== ALG-2 interacting protein X (ALiX) in Drosophila melanogaster [Q9VB05] ==

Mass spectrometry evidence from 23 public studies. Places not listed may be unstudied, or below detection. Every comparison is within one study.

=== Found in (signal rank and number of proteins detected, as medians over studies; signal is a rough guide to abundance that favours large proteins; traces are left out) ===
- S2R+ cells; no. 390 of 4200 (1 study)
- testis; no. 490 of 5700 (1 study)
- head; no. 700 of 5300 (3 studies, 660 to 950)
- prepupa; no. 810 of 6900 (1 study)
- larva; no. 870 of 5100 (2 studies, 670 to 1100)
- embryo; no. 510 of 1600 (1 study)
- midgut; no. 600 of 1400 (3 studies, 450 to 820)
- whole body; no. 1100 of 3100 (3 studies, 840 to 1200)
- S2 cells; no. 740 of 1400 (1 study)
- S2 cells (Drosophila melanogaster with Cricket paralysis virus); no. 750 of 1400 (1 study)
- male accessory gland; no. 850 of 1500 (1 study)
- female reproductive tract; no. 980 of 1700 (1 study)
- flight muscle; no. 1400 of 2200 (1 study)

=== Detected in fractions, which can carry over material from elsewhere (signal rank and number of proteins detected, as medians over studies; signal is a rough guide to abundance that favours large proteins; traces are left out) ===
- S2 cells, lipid droplets; no. 400 of 4100 (1 study)
- L2-4 cells, cytoplasm; no. 580 of 3300 (1 study)
- L2-4 cells, membranes; no. 700 of 3900 (1 study)
- brain, mitochondria; no. 600 of 2000 (1 study)
- L2-4 cells, soluble nuclear extract; no. 960 of 3800 (1 study)

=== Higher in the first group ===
- dissected guts of adult female Drosophila melanogaster; P. entomophila infection (16 h) vs uninfected: 1.8× (n=5)

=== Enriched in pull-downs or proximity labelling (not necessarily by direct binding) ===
- NeutrAvidin pull-downs of biotinylated proteins from fat body of Drosophila melanogaster larvae 6 h after wing imaginal disc ablation; cytosolic V5-TurboID vs lacZ without TurboID: 40× (n=3)
- NeutrAvidin pull-downs of biotinylated proteins from fat body of non-ablated Drosophila melanogaster larvae, sampled at the 0 h time point; cytosolic V5-TurboID vs lacZ without TurboID: quantified only in cytosolic V5-TurboID (n=3)
- streptavidin pull-downs of biotinylated proteins from Drosophila S2 cells; dSTING-MiniTurbo pull-down vs EGFP control: 4.6× (n=6)

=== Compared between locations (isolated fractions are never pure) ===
- Drosophila melanogaster; jump muscle vs flight muscle: 1.4× higher (n=2)